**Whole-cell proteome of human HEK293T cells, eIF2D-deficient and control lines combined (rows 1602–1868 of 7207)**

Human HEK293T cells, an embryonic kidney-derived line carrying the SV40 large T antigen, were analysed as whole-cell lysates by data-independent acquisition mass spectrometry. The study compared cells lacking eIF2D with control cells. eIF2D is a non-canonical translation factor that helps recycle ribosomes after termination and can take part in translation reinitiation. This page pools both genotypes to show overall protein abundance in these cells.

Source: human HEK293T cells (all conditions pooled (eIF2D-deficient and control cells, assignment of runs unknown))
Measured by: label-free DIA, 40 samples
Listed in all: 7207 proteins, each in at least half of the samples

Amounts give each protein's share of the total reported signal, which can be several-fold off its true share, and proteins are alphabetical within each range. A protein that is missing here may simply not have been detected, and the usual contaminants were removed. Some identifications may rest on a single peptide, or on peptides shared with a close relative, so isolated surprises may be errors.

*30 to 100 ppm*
symbol	protein name
AASDHPPT	L-aminoadipate-semialdehyde dehydrogenase-phosphopantetheinyl transferase
ABT1	Activator of basal transcription 1
ACBD3	Golgi resident protein GCP60
ACO1	Cytoplasmic aconitate hydratase
ALDH1A2	Retinal dehydrogenase 2
ALDH5A1	Succinate-semialdehyde dehydrogenase, mitochondrial
ANKFY1	Rabankyrin-5
AP2M1	AP-2 complex subunit mu
APOO	MICOS complex subunit MIC26
AQR	RNA helicase aquarius
ARFIP2	Arfaptin-2
ARHGAP17	Rho GTPase-activating protein 17
ARHGEF1	Rho guanine nucleotide exchange factor 1
ARID3B	AT-rich interactive domain-containing protein 3B
ARL2BP	ADP-ribosylation factor-like protein 2-binding protein
ARL8B	ADP-ribosylation factor-like protein 8B
ATP5MJ	ATP synthase F(0) complex subunit j, mitochondrial
ATP6AP1	V-type proton ATPase subunit S1
ATP6V1F	V-type proton ATPase subunit F
ATP6V1G1	V-type proton ATPase subunit G 1
BCAR1	Breast cancer anti-estrogen resistance protein 1
BCCIP	BRCA2 and CDKN1A-interacting protein
BLVRB	Flavin reductase (NADPH)
BPNT1	3'(2'),5'-bisphosphate nucleotidase 1
BROX	BRO1 domain-containing protein BROX
CAPNS1	Calpain small subunit 1
CARHSP1	Calcium-regulated heat-stable protein 1
CARM1	Histone-arginine methyltransferase CARM1
CARS1	Cysteine--tRNA ligase, cytoplasmic
CCDC51	Mitochondrial potassium channel
CD2BP2	CD2 antigen cytoplasmic tail-binding protein 2
CD63	CD63 antigen
CDK5	Cyclin-dependent kinase 5
CDK7	Cyclin-dependent kinase 7
CDK9	Cyclin-dependent kinase 9
CFL2	Cofilin-2
CHTOP	Chromatin target of PRMT1 protein
CLPTM1L	Lipid scramblase CLPTM1L
CNOT10	CCR4-NOT transcription complex subunit 10
COASY	Bifunctional coenzyme A synthase
COPS5	COP9 signalosome complex subunit 5
CPSF2	Cleavage and polyadenylation specificity factor subunit 2
CRMP1/DPYSL2	Dihydropyrimidinase-related protein 1
CRYZL1	Quinone oxidoreductase-like protein 1
CSNK2A2	Casein kinase II subunit alpha'
CSTF3	Cleavage stimulation factor subunit 3
CTNNB1	Catenin beta-1
DCAF7	DDB1- and CUL4-associated factor 7
DCXR	L-xylulose reductase
DDX19A	ATP-dependent RNA helicase DDX19A
DDX51	ATP-dependent RNA helicase DDX51
DHX37	Probable ATP-dependent RNA helicase DHX37
DNAJB6	DnaJ homolog subfamily B member 6
DNM1L	Dynamin-1-like protein
DNTTIP2	Deoxynucleotidyltransferase terminal-interacting protein 2
DPM1	Dolichol-phosphate mannosyltransferase subunit 1
DRG1	Developmentally-regulated GTP-binding protein 1
DSG2	Desmoglein-2
ECI2	Enoyl-CoA delta isomerase 2
EDF1	Endothelial differentiation-related factor 1
ELMOD2	ELMO domain-containing protein 2
ELOC	Elongin-C
EMC2	ER membrane protein complex subunit 2
EMC6	ER membrane protein complex subunit 6
EPB41L2	Band 4.1-like protein 2
EXOSC10	Exosome complex component 10
EXOSC5	Exosome complex component RRP46
EXOSC6	Exosome complex component MTR3
FAM120A	Constitutive coactivator of PPAR-gamma-like protein 1
FAM98B	Protein FAM98B
FAU	Ubiquitin-like FUBI-ribosomal protein eS30 fusion protein
FECH	Ferrochelatase, mitochondrial
FMC1	Protein FMC1 homolog
FTO	Alpha-ketoglutarate-dependent dioxygenase FTO
FXR2	RNA-binding protein FXR2
GATD3	Glutamine amidotransferase-like class 1 domain-containing protein 3, mitochondrial
GCLM	Glutamate--cysteine ligase regulatory subunit
GEMIN5	Gem-associated protein 5
GLYR1	Cytokine-like nuclear factor N-PAC
GMPPB	Mannose-1-phosphate guanylyltransferase catalytic subunit beta
GNG5	Guanine nucleotide-binding protein G(I)/G(S)/G(O) subunit gamma-5
GNL2	Nucleolar GTP-binding protein 2
GOLT1B	Vesicle transport protein GOT1B
GPD2	Glycerol-3-phosphate dehydrogenase, mitochondrial
GTF3C1	General transcription factor 3C polypeptide 1
GYS1	Glycogen [starch] synthase, muscle
HDGFL2	Hepatoma-derived growth factor-related protein 2
HMGB2	High mobility group protein B2
HSPA13	Heat shock 70 kDa protein 13
IMPA1	Inositol monophosphatase 1
ITGB1	Integrin beta-1
JMJD6	Bifunctional arginine demethylase and lysyl-hydroxylase JMJD6
JUP/CTNNB1	Junction plakoglobin
KRR1	KRR1 small subunit processome component homolog
LAMTOR4	Ragulator complex protein LAMTOR4
LASP1	LIM and SH3 domain protein 1
LCLAT1	Lysocardiolipin acyltransferase 1
LIG3	DNA ligase 3
LIPA	Lysosomal acid lipase/cholesteryl ester hydrolase
LPCAT1	Lysophosphatidylcholine acyltransferase 1
LRWD1	Leucine-rich repeat and WD repeat-containing protein 1
LSG1	Large subunit GTPase 1 homolog
LSM2	U6 snRNA-associated Sm-like protein LSm2
LSM6	U6 snRNA-associated Sm-like protein LSm6
LSS	Lanosterol synthase
MAGED2/MAGED1	Melanoma-associated antigen D2
MAPK1	Mitogen-activated protein kinase 1
MAPRE2	Microtubule-associated protein RP/EB family member 2
MEA1	Male-enhanced antigen 1
METAP1	Methionine aminopeptidase 1
MGME1	Mitochondrial genome maintenance exonuclease 1
MKRN2	E3 ubiquitin-protein ligase makorin-2
MLEC	Malectin
MMTAG2	Multiple myeloma tumor-associated protein 2
MMUT	Methylmalonyl-CoA mutase, mitochondrial
MPG	DNA-3-methyladenine glycosylase
MRPL10	Large ribosomal subunit protein uL10m
MRPL13	Large ribosomal subunit protein uL13m
MRPL15	Large ribosomal subunit protein uL15m
MRPL18	Large ribosomal subunit protein uL18m
MRPL20	Large ribosomal subunit protein bL20m
MRPL44	Large ribosomal subunit protein mL44
MRPL46	Large ribosomal subunit protein mL46
MRPL48	Large ribosomal subunit protein mL48
MRPL49	Large ribosomal subunit protein mL49
MRPL53	Large ribosomal subunit protein mL53
MRPS10	Small ribosomal subunit protein uS10m
MRPS18C	Small ribosomal subunit protein bS18m
MRPS31	Small ribosomal subunit protein mS31
MRPS5	Small ribosomal subunit protein uS5m
MSH3	DNA mismatch repair protein Msh3
MSI2	RNA-binding protein Musashi homolog 2
MT-CYB	Cytochrome b
MTHFS	5-formyltetrahydrofolate cyclo-ligase
MYO1B	Unconventional myosin-Ib
NAMPT	Nicotinamide phosphoribosyltransferase
NANS	N-acetylneuraminate-9-phosphate synthase
NCAPH	Condensin complex subunit 2
NCBP3	Nuclear cap-binding protein subunit 3
NCDN	Neurochondrin
NCSTN	Nicastrin
NDE1	Nuclear distribution protein nudE homolog 1
NDUFA10	NADH dehydrogenase [ubiquinone] 1 alpha subcomplex subunit 10, mitochondrial
NDUFA2	NADH dehydrogenase [ubiquinone] 1 alpha subcomplex subunit 2
NDUFA9	NADH dehydrogenase [ubiquinone] 1 alpha subcomplex subunit 9, mitochondrial
NELFA	Negative elongation factor A
NIN	Ninein
NMT1	Glycylpeptide N-tetradecanoyltransferase 1
NOL6	Nucleolar protein 6
NOL7	U3 small nucleolar RNA-associated protein NOL7
NOP10	H/ACA ribonucleoprotein complex subunit 3
NOP9	Nucleolar protein 9
NSA2	Ribosome biogenesis protein NSA2 homolog
NUBP2	Cytosolic Fe-S cluster assembly factor NUBP2
NUCB1	Nucleobindin-1
NUCB2	Nucleobindin-2
NUDCD1	NudC domain-containing protein 1
NUDT16L1	Tudor-interacting repair regulator protein
NUDT3	Diphosphoinositol polyphosphate phosphohydrolase 1
NUP214	Nuclear pore complex protein Nup214
NUP62	Nuclear pore glycoprotein p62
OSBPL9	Oxysterol-binding protein-related protein 9
OXSR1	Serine/threonine-protein kinase OSR1
PACSIN2	Protein kinase C and casein kinase substrate in neurons protein 2
PAK2	Serine/threonine-protein kinase PAK 2
PAPSS1	Bifunctional 3'-phosphoadenosine 5'-phosphosulfate synthase 1
PBK	Lymphokine-activated killer T-cell-originated protein kinase
PDXDC1	Pyridoxal-dependent decarboxylase domain-containing protein 1
PFDN5	Prefoldin subunit 5
PHAX	Phosphorylated adapter RNA export protein
PIN1	Peptidyl-prolyl cis-trans isomerase NIMA-interacting 1
PKN2	Serine/threonine-protein kinase N2
PLCG1	1-phosphatidylinositol 4,5-bisphosphate phosphodiesterase gamma-1
PLIN3	Perilipin-3
PNPO	Pyridoxine-5'-phosphate oxidase
PNPT1	Polyribonucleotide nucleotidyltransferase 1, mitochondrial
POLA2	DNA polymerase alpha subunit B
POLDIP3	Polymerase delta-interacting protein 3
POLR2A	DNA-directed RNA polymerase II subunit RPB1
POLR2E	DNA-directed RNA polymerases I, II, and III subunit RPABC1
PPFIA1	Liprin-alpha-1
PPIL3	Peptidyl-prolyl cis-trans isomerase-like 3
PPP1CB	Serine/threonine-protein phosphatase PP1-beta catalytic subunit
PPP1R12A	Protein phosphatase 1 regulatory subunit 12A
PPP2R2A	Serine/threonine-protein phosphatase 2A 55 kDa regulatory subunit B alpha isoform
PPP6R3	Serine/threonine-protein phosphatase 6 regulatory subunit 3
PPWD1	Peptidylprolyl isomerase domain and WD repeat-containing protein 1
PRPF3	U4/U6 small nuclear ribonucleoprotein Prp3
PRRC2A	Protein PRRC2A
PRXL2A	Peroxiredoxin-like 2A
PSPC1	Paraspeckle component 1
PTDSS1	Phosphatidylserine synthase 1
PTPN1	Tyrosine-protein phosphatase non-receptor type 1
PUS1	Pseudouridylate synthase 1 homolog
QDPR	Dihydropteridine reductase
RAB1B	Ras-related protein Rab-1B
RANBP3	Ran-binding protein 3
RBBP5	Retinoblastoma-binding protein 5
RBM27	RNA-binding protein 27
RBM28	RNA-binding protein 28
RBM34	RNA-binding protein 34
RBM42	RNA-binding protein 42
RBX1	E3 ubiquitin-protein ligase RBX1
RECQL	ATP-dependent DNA helicase Q1
RPAP3	RNA polymerase II-associated protein 3
RPF2	Ribosome production factor 2 homolog
SAP30BP	SAP30-binding protein
SCAMP4	Secretory carrier-associated membrane protein 4
SCFD1	Sec1 family domain-containing protein 1
SCML2	Sex comb on midleg-like protein 2
SCRIB	Protein scribble homolog
SDF2L1	Stromal cell-derived factor 2-like protein 1
SEC24C	Protein transport protein Sec24C
SENP3	Sentrin-specific protease 3
SEPHS1	Selenide, water dikinase 1
SEPTIN2	Septin-2
SLC25A22	Mitochondrial glutamate carrier 1
SLC27A4	Long-chain fatty acid transport protein 4
SLX9	Ribosome biogenesis protein SLX9 homolog
SMAD3/SMAD2/SMAD1/…	Mothers against decapentaplegic homolog 3
SMAP1	Stromal membrane-associated protein 1
SMG6	Telomerase-binding protein EST1A
SMNDC1	Survival of motor neuron-related-splicing factor 30
SNRPA	U1 small nuclear ribonucleoprotein A
SNW1	SNW domain-containing protein 1
SNX17	Sorting nexin-17
SNX3	Sorting nexin-3
SNX5	Sorting nexin-5
SOD2	Superoxide dismutase [Mn], mitochondrial
SORD	Sorbitol dehydrogenase
SPDL1	Protein Spindly
SPTBN2/SPTB/SPTBN1	Spectrin beta chain, non-erythrocytic 2
STAG2	Cohesin subunit SA-2
STX12	Syntaxin-12
SUPV3L1	ATP-dependent RNA helicase SUPV3L1, mitochondrial
TAX1BP3	Tax1-binding protein 3
THOC6	THO complex subunit 6
TIAL1	Nucleolysin TIAR
TMEM258	Dolichyl-diphosphooligosaccharide--protein glycosyltransferase subunit TMEM258
TNKS1BP1	182 kDa tankyrase-1-binding protein
TOLLIP	Toll-interacting protein
TUBB2B	Tubulin beta-2B chain
UBE2T	Ubiquitin-conjugating enzyme E2 T
UBQLN1	Ubiquilin-1
UEVLD	Ubiquitin-conjugating enzyme E2 variant 3
UGP2	UTP--glucose-1-phosphate uridylyltransferase
UHRF1	E3 ubiquitin-protein ligase UHRF1
UNG	Uracil-DNA glycosylase
UQCC6	Ubiquinol-cytochrome c reductase complex assembly factor 6
UROD	Uroporphyrinogen decarboxylase
VAMP7	Vesicle-associated membrane protein 7
VPS25	Vacuolar protein-sorting-associated protein 25
VPS29	Vacuolar protein sorting-associated protein 29
WDR11	WD repeat-containing protein 11
WDR43	WD repeat-containing protein 43
WDR75	WD repeat-containing protein 75
XPOT	Exportin-T
YME1L1	ATP-dependent zinc metalloprotease YME1L1
YRDC	Threonylcarbamoyl-AMP synthase
ZC3H11A	Zinc finger CCCH domain-containing protein 11A
ZC3HAV1	Zinc finger CCCH-type antiviral protein 1
ZC3HAV1L	Zinc finger CCCH-type antiviral protein 1-like
ZCCHC8	Zinc finger CCHC domain-containing protein 8
ZFR	Zinc finger RNA-binding protein
ZNF346	Zinc finger protein 346
ZNF598	E3 ubiquitin-protein ligase ZNF598
ZNRD2	Protein ZNRD2